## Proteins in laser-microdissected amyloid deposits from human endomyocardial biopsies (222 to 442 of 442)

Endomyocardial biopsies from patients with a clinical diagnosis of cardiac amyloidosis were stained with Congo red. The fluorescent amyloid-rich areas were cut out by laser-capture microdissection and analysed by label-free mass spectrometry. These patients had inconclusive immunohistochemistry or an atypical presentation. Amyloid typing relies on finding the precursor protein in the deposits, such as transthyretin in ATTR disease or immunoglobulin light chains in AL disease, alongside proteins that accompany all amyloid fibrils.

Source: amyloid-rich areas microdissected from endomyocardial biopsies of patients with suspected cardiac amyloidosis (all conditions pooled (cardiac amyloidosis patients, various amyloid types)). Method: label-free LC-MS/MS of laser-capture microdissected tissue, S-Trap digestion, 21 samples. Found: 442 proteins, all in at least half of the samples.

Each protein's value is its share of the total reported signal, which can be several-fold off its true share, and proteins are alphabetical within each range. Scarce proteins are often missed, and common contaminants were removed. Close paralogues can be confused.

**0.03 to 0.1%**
ACOT2
ACSL1
ANXA5
APOA1
ARG1
ASAH1
ATP5F1D
C4A
CDH13
CDH2
COL14A1
COL15A1
COL18A1
COL8A1
COX7A2
CYB5R1
EEF1A1
EEF2
ETFDH
FBLN2
GSTP1
HBD
HRC
HSP90AA1
HSPB6
HSPB7
HSPE1
IDH3A
LAMA2
LBP
LDHA
MAOA
NDUFA9
NDUFB3
NDUFB4
NDUFS2
NDUFS4
NID2
PFKM
PFN1
PRDX5
PRDX6
S100A8
SERPINF1
SLC25A5
SUCLA2
TGFBI
TXN
VCAN

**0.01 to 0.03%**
ABLIM1
ACOT13
AFG3L2
AK3
AK4
ALDH4A1
ALDH6A1
ALDH9A1
ANXA1
ANXA11
APOO
ARF3
ASPN
AZGP1
C1QC
C8A
C8B
C8G
CANX
CAPZB
CAT
CCDC80
CDH1
CFH
CFL2
CISD1
COL12A1
COQ9
CPB2
CPT1B
CRAT
CRLF1
CRYZ
DCXR
DMD
DPT
DPYSL2
DUSP3
ECI1
ECI2
EHD2
EHD4
EIF4A2
ELN
EMILIN1
FABP5
FLNA
GGCT
GLUD1
GPNMB
GYS1
HIBADH
HSD17B10
HSDL2
HSP90B1
HSPB2
IDH3B
IGHG3
ITGB1
ITIH1
ITIH3
ITIH4
LGALS7
LTBP2
LTF
LUM
MAP4
MFGE8
MSN
MT-ND5
MYH9
NDUFA12
NDUFA2
NDUFA5
NDUFB10
NDUFB11
NDUFB9
NDUFS6
NDUFS7
NDUFS8
NES
P4HB
PARK7
PDHX
PDIA3
PDLIM3
PGM1
PGM5
PLG
PLN
PPP1R12B
PRKACA
PRKAR1A
PSMA6
PSMB6
PTGDS
QSOX1
RAP1B
SERPINA3
SGCB
SGCD
SGCG
SMYD1
SORBS1
SPON1
SPTAN1
SPTBN1
SUCLG1
SUCLG2
SYNM
SYNPO
SYNPO2
TF
TINAGL1
TMOD1
UGP2
VCP
WDR1
XIRP1
YWHAE
YWHAZ

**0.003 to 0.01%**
ACADS
ACOT9
AGL
AKR1B1
ALDH5A1
ALDH7A1
ATP1A2
ATP1A3
ATP1B1
C1QB
C5
CAVIN2
CLTC
CTNNA3
CTNNB1
DGLUCY
DTNA
DYNC1H1
EFEMP1
EZR
GDI2
GNAI2
GPD1L
GSTK1
HTRA1
ITIH2
IVD
KGD4
LAMB1
LONP1
LRPPRC
MCCC2
NACA
NDUFB7
NDUFS5
NEXN
NRAP
OBSCN
OGN
OPA1
PFKP
RPSA
SLMAP
SPP2
ST13
TLN1
TNS1
TNXB
TUBA8

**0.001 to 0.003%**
LMO7
RRAS2